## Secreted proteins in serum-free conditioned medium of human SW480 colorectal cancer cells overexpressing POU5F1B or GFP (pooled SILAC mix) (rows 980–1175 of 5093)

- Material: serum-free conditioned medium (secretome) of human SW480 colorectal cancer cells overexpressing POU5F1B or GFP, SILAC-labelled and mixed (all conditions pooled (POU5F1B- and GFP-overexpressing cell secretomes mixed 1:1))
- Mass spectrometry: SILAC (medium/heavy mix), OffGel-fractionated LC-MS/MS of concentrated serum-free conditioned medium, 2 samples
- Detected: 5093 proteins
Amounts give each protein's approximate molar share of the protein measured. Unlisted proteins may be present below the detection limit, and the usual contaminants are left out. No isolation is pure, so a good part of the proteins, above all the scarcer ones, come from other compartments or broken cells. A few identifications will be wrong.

980. CLGN, Calmegin [O14967] [74 ppm, detected in 1 of 2, known location: endoplasmic reticulum]
981. ABCE1, ATP-binding cassette sub-family E member 1 [P61221] [74 ppm, known location: cytoplasm and mitochondrion]
982. DCUN1D1, DCN1-like protein 1 [Q96GG9] [74 ppm, known location: nucleus and cytoplasm]
983. CLDN7, Claudin-7 [O95471] [74 ppm, known location: cell membrane and basolateral cell membrane]
984. GLB1, Beta-galactosidase [P16278] [73 ppm, known location: lysosome and cytoplasm]
985. G6PD, Glucose-6-phosphate 1-dehydrogenase [P11413] [73 ppm, known location: cytoplasm and cytosol]
986. SERPINA5, Plasma serine protease inhibitor [P05154] [73 ppm, known location: secreted and extracellular space]
987. PSG11, Pregnancy-specific beta-1-glycoprotein 11 [Q9UQ72] [73 ppm, known location: secreted]
988. CIRBP, Cold-inducible RNA-binding protein [Q14011] [73 ppm, known location: nucleus and nucleoplasm]
989. COCH, Cochlin [O43405] [73 ppm, known location: secreted and extracellular space]
990. IAH1, Isoamyl acetate-hydrolyzing esterase 1 homolog [Q2TAA2] [73 ppm]
991. ALDH16A1, Aldehyde dehydrogenase family 16 member A1 [Q8IZ83] [73 ppm]
992. SEC23A, Protein transport protein Sec23A [Q15436] [73 ppm, known location: cytoplasmic vesicle and copii-coated vesicle membrane]
993. PRSS23, Serine protease 23 [O95084] [73 ppm, known location: secreted]
994. COPB2, Coatomer subunit beta' [P35606] [73 ppm, known location: cytoplasm and cytosol]
995. ACAT2, Acetyl-CoA acetyltransferase, cytosolic [Q9BWD1] [73 ppm, known location: cytoplasm and cytosol]
996. ARPC1A, Actin-related protein 2/3 complex subunit 1A [Q92747] [72 ppm, known location: cytoplasm and cytoskeleton]
997. SEC23B, Protein transport protein Sec23B [Q15437] [72 ppm, known location: cytoplasmic vesicle and copii-coated vesicle membrane]
998. DYNLRB1, Dynein light chain roadblock-type 1 [Q9NP97] [72 ppm, known location: cytoplasm and cytoskeleton]
999. PTS, 6-pyruvoyl tetrahydrobiopterin synthase [Q03393] [72 ppm]
1000. SPTBN1, Spectrin beta chain, non-erythrocytic 1 [Q01082] [72 ppm, known location: cytoplasm and cytoskeleton]
1001. SLIT1, Slit homolog 1 protein [O75093] [71 ppm, known location: secreted]
1002. ACP7, Acid phosphatase type 7 [Q6ZNF0] [71 ppm, known location: secreted]
1003. DPY30, Protein dpy-30 homolog [Q9C005] [71 ppm, known location: nucleus and Golgi]
1004. IFITM3, Interferon-induced transmembrane protein 3 [Q01628] [71 ppm, known location: cell membrane and late endosome membrane]
1005. VPS29, Vacuolar protein sorting-associated protein 29 [Q9UBQ0] [70 ppm, known location: cytoplasm and membrane]
1006. THBS1, Thrombospondin-1 [P07996] [70 ppm, known location: secreted and cell surface]
1007. MAN2A1, Alpha-mannosidase 2 [Q16706] [70 ppm, known location: Golgi]
1008. EIF4B, Eukaryotic translation initiation factor 4B [P23588] [70 ppm]
1009. PPP4C, Serine/threonine-protein phosphatase 4 catalytic subunit [P60510] [70 ppm, known location: cytoplasm and nucleus]
1010. RPL21, Large ribosomal subunit protein eL21 [P46778] [70 ppm, known location: cytoplasm and cytosol]
1011. ARMH4, Armadillo-like helical domain-containing protein 4 [Q86TY3] [70 ppm, detected in 1 of 2, known location: membrane]
1012. ARCN1, Coatomer subunit delta [P48444] [70 ppm, known location: cytoplasm and Golgi]
1013. STX7, Syntaxin-7 [O15400] [70 ppm, known location: early endosome membrane]
1014. LRRC59, Leucine-rich repeat-containing protein 59 [Q96AG4] [70 ppm, known location: microsome membrane and endoplasmic reticulum]
1015. OXR1, Oxidation resistance protein 1 [Q8N573] [70 ppm, known location: mitochondrion]
1016. ERAP1, Endoplasmic reticulum aminopeptidase 1 [Q9NZ08] [69 ppm, known location: endoplasmic reticulum]
1017. GUCA2A, Guanylin [Q02747] [69 ppm, known location: secreted]
1018. NHERF1, Na(+)/H(+) exchange regulatory cofactor NHE-RF1 [O14745] [69 ppm, known location: cytoplasm and apical cell membrane]
1019. MATN2, Matrilin-2 [O00339] [69 ppm, known location: secreted]
1020. EIF3B, Eukaryotic translation initiation factor 3 subunit B [P55884] [69 ppm, known location: cytoplasm and stress granule]
1021. CKB, Creatine kinase B-type [P12277] [69 ppm, known location: cytoplasm and cytosol]
1022. HEXIM1, Protein HEXIM1 [O94992] [68 ppm, known location: nucleus and cytoplasm]
1023. CAND1, Cullin-associated NEDD8-dissociated protein 1 [Q86VP6] [68 ppm, known location: cytoplasm and nucleus]
1024. NLN, Neurolysin, mitochondrial [Q9BYT8] [68 ppm, known location: mitochondrion and cytoplasm]
1025. RAB10, Ras-related protein Rab-10 [P61026] [68 ppm, known location: cytoplasmic vesicle membrane and Golgi]
1026. TXN2, Thioredoxin, mitochondrial [Q99757] [68 ppm, known location: mitochondrion]
1027. TSG101, Tumor susceptibility gene 101 protein [Q99816] [68 ppm, known location: cytoplasm and early endosome membrane]
1028. EML2, Echinoderm microtubule-associated protein-like 2 [O95834] [68 ppm, known location: cytoplasm and cytoskeleton]
1029. HDAC2, Histone deacetylase 2 [Q92769] [67 ppm, known location: nucleus and cytoplasm]
1030. CTSA, Lysosomal protective protein [P10619] [67 ppm, known location: lysosome]
1031. NAA20, N-alpha-acetyltransferase 20 [P61599] [67 ppm, known location: cytoplasm and nucleus]
1032. NAGLU, Alpha-N-acetylglucosaminidase [P54802] [67 ppm, known location: lysosome]
1033. HYPK, Huntingtin-interacting protein K [Q9NX55] [67 ppm, known location: nucleus and cytoplasm]
1034. SERF2, Small EDRK-rich factor 2 [P84101] [67 ppm]
1035. LSM7, U6 snRNA-associated Sm-like protein LSm7 [Q9UK45] [67 ppm, known location: nucleus]
1036. SF3A1, Splicing factor 3A subunit 1 [Q15459] [67 ppm, known location: nucleus]
1037. MTDH, Protein LYRIC [Q86UE4] [67 ppm, known location: endoplasmic reticulum and nucleus]
1038. PREPL, Prolyl endopeptidase-like [Q4J6C6] [67 ppm, known location: cytoplasm and cytosol]
1039. EIF4G1, Eukaryotic translation initiation factor 4 gamma 1 [Q04637] [67 ppm, known location: cytoplasm and nucleus]
1040. RPL13, Large ribosomal subunit protein eL13 [P26373] [67 ppm, known location: cytoplasm]
1041. AIMP1, Aminoacyl tRNA synthase complex-interacting multifunctional protein 1 [Q12904] [66 ppm, known location: nucleus and cytoplasm]
1042. MELTF, Melanotransferrin [P08582] [66 ppm, known location: cell membrane]
1043. RPS26P11/RPS26, Putative ribosomal protein eS26-like [Q5JNZ5] [66 ppm]
1044. C1QTNF3, Complement C1q tumor necrosis factor-related protein 3 [Q9BXJ4] [66 ppm, known location: secreted]
1045. ADISSP, Adipose-secreted signaling protein [Q9GZN8] [66 ppm, known location: secreted]
1046. WDR48, WD repeat-containing protein 48 [Q8TAF3] [66 ppm, known location: nucleus and cytoplasm]
1047. CBX1, Chromobox protein homolog 1 [P83916] [66 ppm, known location: nucleus]
1048. ALAD, Delta-aminolevulinic acid dehydratase [P13716] [66 ppm, known location: cytoplasm and cytosol]
1049. MCM3, DNA replication licensing factor MCM3 [P25205] [66 ppm, known location: nucleus and chromosome]
1050. CTBS, Di-N-acetylchitobiase [Q01459] [66 ppm, known location: lysosome]
1051. PLEC, Plectin [Q15149] [66 ppm, known location: cytoplasm and cytoskeleton]
1052. PCMT1, Protein-L-isoaspartate(D-aspartate) O-methyltransferase [P22061] [65 ppm, known location: cytoplasm and cytosol]
1053. KHK, Ketohexokinase [P50053] [65 ppm]
1054. NOMO1/NOMO3, BOS complex subunit NOMO1 [Q15155] [65 ppm, known location: endoplasmic reticulum]
1055. DCTN2, Dynactin subunit 2 [Q13561] [65 ppm, known location: cytoplasm and cytoskeleton]
1056. PSMC5, 26S proteasome regulatory subunit 8 [P62195] [65 ppm, known location: cytoplasm and nucleus]
1057. HSBP1, Heat shock factor-binding protein 1 [O75506] [65 ppm, known location: nucleus]
1058. MIX23, Protein MIX23 [Q4VC31] [65 ppm]
1059. ST14, Suppressor of tumorigenicity 14 protein [Q9Y5Y6] [65 ppm, known location: membrane]
1060. CUL1, Cullin-1 [Q13616] [65 ppm]
1061. OXCT1, Succinyl-CoA:3-ketoacid coenzyme A transferase 1, mitochondrial [P55809] [65 ppm, known location: mitochondrion]
1062. EIF1, Eukaryotic translation initiation factor 1 [P41567] [65 ppm, known location: cytoplasm]
1063. PAFAH1B3, Platelet-activating factor acetylhydrolase IB subunit alpha1 [Q15102] [64 ppm, known location: cytoplasm]
1064. RPS8, Small ribosomal subunit protein eS8 [P62241] [64 ppm, known location: cytoplasm and membrane]
1065. CCDC86, Coiled-coil domain-containing protein 86 [Q9H6F5] [64 ppm, known location: nucleus and chromosome]
1066. PPIF, Peptidyl-prolyl cis-trans isomerase F, mitochondrial [P30405] [64 ppm, known location: mitochondrion]
1067. PARP1, Poly [ADP-ribose] polymerase 1 [P09874] [64 ppm, known location: chromosome and nucleus]
1068. SNX14, Sorting nexin-14 [Q9Y5W7] [64 ppm, known location: lysosome and late endosome membrane]
1069. IQGAP1, Ras GTPase-activating-like protein IQGAP1 [P46940] [64 ppm, known location: cell membrane and nucleus]
1070. PPM1G, Protein phosphatase 1G [O15355] [64 ppm, known location: cytoplasm and membrane]
1071. SND1, Staphylococcal nuclease domain-containing protein 1 [Q7KZF4] [63 ppm, known location: cytoplasm and nucleus]
1072. DYNC1I2, Cytoplasmic dynein 1 intermediate chain 2 [Q13409] [63 ppm, known location: cytoplasm and cytoskeleton]
1073. CSNK2B, Casein kinase II subunit beta [P67870] [63 ppm, known location: nucleus]
1074. NT5C, 5'(3')-deoxyribonucleotidase, cytosolic type [Q8TCD5] [63 ppm, known location: cytoplasm]
1075. HNRNPA0, Heterogeneous nuclear ribonucleoprotein A0 [Q13151] [63 ppm, known location: nucleus]
1076. CPNE1, Copine-1 [Q99829] [62 ppm, known location: nucleus and cytoplasm]
1077. CYSTM1, Cysteine-rich and transmembrane domain-containing protein 1 [Q9H1C7] [62 ppm, known location: membrane]
1078. OGFR, Opioid growth factor receptor [Q9NZT2] [62 ppm, known location: cytoplasm and nucleus]
1079. RIDA, 2-iminobutanoate/2-iminopropanoate deaminase [P52758] [62 ppm, known location: cytoplasm and nucleus]
1080. GSPT1, Eukaryotic peptide chain release factor GTP-binding subunit ERF3A [P15170] [62 ppm]
1081. HSP90AB2P, Putative heat shock protein HSP 90-beta 2 [Q58FF8] [62 ppm, known location: cytoplasm]
1082. SRP19, Signal recognition particle 19 kDa protein [P09132] [62 ppm, known location: cytoplasm and nucleus]
1083. ATP6V1A, V-type proton ATPase catalytic subunit A [P38606] [62 ppm, known location: cytoplasm and cytosol]
1084. MOB1A, MOB kinase activator 1A [Q9H8S9] [61 ppm]
1085. PSMD6, 26S proteasome non-ATPase regulatory subunit 6 [Q15008] [61 ppm]
1086. DNPH1, 5-hydroxymethyl-dUMP N-hydrolase [O43598] [61 ppm, known location: cytoplasm and nucleus]
1087. CD151, CD151 antigen [P48509] [61 ppm, known location: cell membrane]
1088. PROCR, Endothelial protein C receptor [Q9UNN8] [61 ppm, known location: membrane]
1089. GALNT6, Polypeptide N-acetylgalactosaminyltransferase 6 [Q8NCL4] [61 ppm, known location: Golgi]
1090. AAMDC, Mth938 domain-containing protein [Q9H7C9] [61 ppm, known location: cytoplasm]
1091. CDC37, Hsp90 co-chaperone Cdc37 [Q16543] [61 ppm, known location: cytoplasm]
1092. SMS, Spermine synthase [P52788] [60 ppm]
1093. SORT1, Sortilin [Q99523] [60 ppm, known location: Golgi and endosome membrane]
1094. RPS4X/RPS4Y2, Small ribosomal subunit protein eS4, X isoform [P62701] [60 ppm, known location: cytoplasm and nucleus]
1095. ZNF207, BUB3-interacting and GLEBS motif-containing protein ZNF207 [O43670] [60 ppm, known location: nucleus and chromosome]
1096. MANBA, Beta-mannosidase [O00462] [60 ppm, known location: lysosome]
1097. PCBP1, Poly(rC)-binding protein 1 [Q15365] [60 ppm, known location: nucleus and cytoplasm]
1098. GNPDA2, Glucosamine-6-phosphate deaminase 2 [Q8TDQ7] [60 ppm, known location: cytoplasm]
1099. EXOSC2, Exosome complex component RRP4 [Q13868] [60 ppm, known location: cytoplasm and nucleus]
1100. TXNL4A, Thioredoxin-like protein 4A [P83876] [60 ppm, known location: nucleus]
1101. F10, Coagulation factor X [P00742] [59 ppm, known location: secreted]
1102. ADA, Adenosine deaminase [P00813] [59 ppm, known location: cell membrane and cell junction]
1103. PITPNA, Phosphatidylinositol transfer protein alpha isoform [Q00169] [59 ppm, known location: cytoplasm and nucleus]
1104. DSN1, Kinetochore-associated protein DSN1 homolog [Q9H410] [59 ppm, known location: nucleus and chromosome]
1105. MBTPS1, Membrane-bound transcription factor site-1 protease [Q14703] [59 ppm, known location: endoplasmic reticulum and Golgi]
1106. CIAO1, Probable cytosolic iron-sulfur protein assembly protein CIAO1 [O76071] [59 ppm, known location: cytoplasm]
1107. MIEN1, Migration and invasion enhancer 1 [Q9BRT3] [59 ppm, known location: cytoplasm and cytosol]
1108. PARP10, Protein mono-ADP-ribosyltransferase PARP10 [Q53GL7] [59 ppm, known location: nucleus and nucleolus]
1109. MTAP, S-methyl-5'-thioadenosine phosphorylase [Q13126] [59 ppm, known location: cytoplasm and nucleus]
1110. GLUD1/GLUD2, Glutamate dehydrogenase 1, mitochondrial [P00367] [59 ppm, known location: mitochondrion and endoplasmic reticulum]
1111. RPS10-NUDT3, Small ribosomal subunit protein eS10 [A0A1W2PQS6] [59 ppm]
1112. RAB2A, Ras-related protein Rab-2A [P61019] [59 ppm, known location: endoplasmic reticulum and melanosome]
1113. ADSL, Adenylosuccinate lyase [P30566] [59 ppm]
1114. PLBD2, Putative phospholipase B-like 2 [Q8NHP8] [59 ppm, known location: lysosome]
1115. TPD52L2, Tumor protein D54 [O43399] [58 ppm]
1116. CYB5A, Cytochrome b5 [P00167] [58 ppm, known location: endoplasmic reticulum and microsome membrane]
1117. DCBLD2, Discoidin, CUB and LCCL domain-containing protein 2 [Q96PD2] [58 ppm, known location: membrane]
1118. SMG7, Nonsense-mediated mRNA decay factor SMG7 [Q92540] [58 ppm, detected in 1 of 2, known location: cytoplasm and nucleus]
1119. NUCB2, Nucleobindin-2 [P80303] [58 ppm, known location: Golgi and membrane]
1120. ATP6AP1, V-type proton ATPase subunit S1 [Q15904] [58 ppm, known location: endoplasmic reticulum and cytoplasmic vesicle]
1121. BTF3, Transcription factor BTF3 [P20290] [58 ppm, known location: cytoplasm and nucleus]
1122. PLA2G15, Lysosomal phospholipase A and acyltransferase [Q8NCC3] [58 ppm, known location: lysosome and secreted]
1123. ARPC5, Actin-related protein 2/3 complex subunit 5 [O15511] [58 ppm, known location: cytoplasm and cytoskeleton]
1124. PWP1, Periodic tryptophan protein 1 homolog [Q13610] [57 ppm, known location: nucleus and nucleolus]
1125. ROMO1, Reactive oxygen species modulator 1 [P60602] [57 ppm, detected in 1 of 2, known location: mitochondrion]
1126. PYM1, Partner of Y14 and mago [Q9BRP8] [57 ppm, known location: cytoplasm and nucleus]
1127. MYCBP, c-Myc-binding protein [Q99417] [57 ppm, known location: cytoplasm and nucleus]
1128. PLTP, Phospholipid transfer protein [P55058] [57 ppm, known location: secreted and nucleus]
1129. IDE, Insulin-degrading enzyme [P14735] [57 ppm, known location: cytoplasm and cytosol]
1130. TSR2, Pre-rRNA-processing protein TSR2 homolog [Q969E8] [57 ppm]
1131. HAL, Histidine ammonia-lyase [P42357] [57 ppm]
1132. PCSK5, Proprotein convertase subtilisin/kexin type 5 [Q92824] [57 ppm, known location: secreted and endomembrane system]
1133. SERPINB5, Serpin B5 [P36952] [57 ppm, known location: secreted and extracellular space]
1134. FAM53C, Protein FAM53C [Q9NYF3] [56 ppm]
1135. PSMD8, 26S proteasome non-ATPase regulatory subunit 8 [P48556] [56 ppm]
1136. PSMD10, 26S proteasome non-ATPase regulatory subunit 10 [O75832] [56 ppm, known location: cytoplasm and nucleus]
1137. HSPA9, Stress-70 protein, mitochondrial [P38646] [56 ppm, known location: mitochondrion and nucleus]
1138. NAA25, N-alpha-acetyltransferase 25, NatB auxiliary subunit [Q14CX7] [56 ppm, known location: cytoplasm]
1139. NXT1, NTF2-related export protein 1 [Q9UKK6] [56 ppm, known location: nucleus and cytoplasm]
1140. CCDC124, Coiled-coil domain-containing protein 124 [Q96CT7] [56 ppm, known location: cytoplasm and cytoskeleton]
1141. PSMC6, 26S proteasome regulatory subunit 10B [P62333] [56 ppm, known location: cytoplasm and nucleus]
1142. MARCKS, Myristoylated alanine-rich C-kinase substrate [P29966] [55 ppm, known location: cell membrane and cytoplasm]
1143. DERA, Deoxyribose-phosphate aldolase [Q9Y315] [55 ppm, known location: cytoplasm and cytoplasmic granule]
1144. UBE2K, Ubiquitin-conjugating enzyme E2 K [P61086] [55 ppm, known location: cytoplasm]
1145. CAPN1, Calpain-1 catalytic subunit [P07384] [55 ppm, known location: cytoplasm and cell membrane]
1146. UBXN1, UBX domain-containing protein 1 [Q04323] [55 ppm, known location: cytoplasm]
1147. VAMP8, Vesicle-associated membrane protein 8 [Q9BV40] [55 ppm, known location: lysosome and early endosome membrane]
1148. NMT1, Glycylpeptide N-tetradecanoyltransferase 1 [P30419] [55 ppm, known location: cytoplasm and cytosol]
1149. EIF4H, Eukaryotic translation initiation factor 4H [Q15056] [55 ppm, known location: cytoplasm and perinuclear region]
1150. COPS8, COP9 signalosome complex subunit 8 [Q99627] [55 ppm, known location: cytoplasm and nucleus]
1151. ACO1, Cytoplasmic aconitate hydratase [P21399] [55 ppm, known location: cytoplasm and cytosol]
1152. ASF1A, Histone chaperone ASF1A [Q9Y294] [55 ppm, known location: nucleus and chromosome]
1153. C1S, Complement C1s subcomponent [P09871] [55 ppm, known location: secreted and cell surface]
1154. EIF4E, Eukaryotic translation initiation factor 4E [P06730] [54 ppm, known location: cytoplasm and p-body]
1155. MRE11, Double-strand break repair protein MRE11 [P49959] [54 ppm, known location: nucleus and chromosome]
1156. ATP1A1, Sodium/potassium-transporting ATPase subunit alpha-1 [P05023] [54 ppm, known location: cell membrane and basolateral cell membrane]
1157. RSL1D1, Ribosomal L1 domain-containing protein 1 [O76021] [54 ppm, known location: nucleus and nucleolus]
1158. PTPRF, Receptor-type tyrosine-protein phosphatase F [P10586] [54 ppm, known location: membrane]
1159. HK1, Hexokinase-1 [P19367] [54 ppm, known location: mitochondrion and cytoplasm]
1160. PPP1CB, Serine/threonine-protein phosphatase PP1-beta catalytic subunit [P62140] [54 ppm, known location: cytoplasm and nucleus]
1161. CSNK2A2, Casein kinase II subunit alpha' [P19784] [54 ppm, known location: nucleus and cytoplasm]
1162. FOXO6, Forkhead box protein O6 [A8MYZ6] [54 ppm, known location: cytoplasm and nucleus]
1163. SNRPA, U1 small nuclear ribonucleoprotein A [P09012] [54 ppm, known location: nucleus]
1164. NARS1, Asparagine--tRNA ligase, cytoplasmic [O43776] [54 ppm, known location: cytoplasm]
1165. NIBAN2, Protein Niban 2 [Q96TA1] [54 ppm, known location: cytoplasm and cytosol]
1166. FKBP9, Peptidyl-prolyl cis-trans isomerase FKBP9 [O95302] [54 ppm, known location: endoplasmic reticulum]
1167. PRKAR1A, cAMP-dependent protein kinase type I-alpha regulatory subunit [P10644] [54 ppm, known location: cell membrane]
1168. CD99, CD99 antigen [P14209] [53 ppm, known location: membrane]
1169. POLR2G, DNA-directed RNA polymerase II subunit RPB7 [P62487] [53 ppm, known location: nucleus]
1170. RALY, RNA-binding protein Raly [Q9UKM9] [53 ppm, known location: nucleus]
1171. DDX1, ATP-dependent RNA helicase DDX1 [Q92499] [53 ppm, known location: nucleus and cytoplasm]
1172. MCM4, DNA replication licensing factor MCM4 [P33991] [53 ppm, known location: nucleus and chromosome]
1173. C1R, Complement C1r subcomponent [P00736] [53 ppm, known location: secreted and cell surface]
1174. EIF3G, Eukaryotic translation initiation factor 3 subunit G [O75821] [53 ppm, known location: cytoplasm and nucleus]
1175. HNRNPUL2, Heterogeneous nuclear ribonucleoprotein U-like protein 2 [Q1KMD3] [53 ppm, known location: nucleus]